Gallus gallus NP_001012893.1 (saccharopine dehydrogenase-like oxidoreductase)

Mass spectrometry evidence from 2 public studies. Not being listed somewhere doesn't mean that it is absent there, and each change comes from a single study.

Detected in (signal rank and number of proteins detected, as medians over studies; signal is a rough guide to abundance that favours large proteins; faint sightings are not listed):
upper beak epithelium  rank 350 of 1500 (1 study)
DF-1 cells  rank 700 of 2800 (1 study)
egg tooth  rank 520 of 1400 (1 study)
DF-1 cells (Gallus gallus with Infectious bursal disease virus)  rank 860 of 2900 (1 study)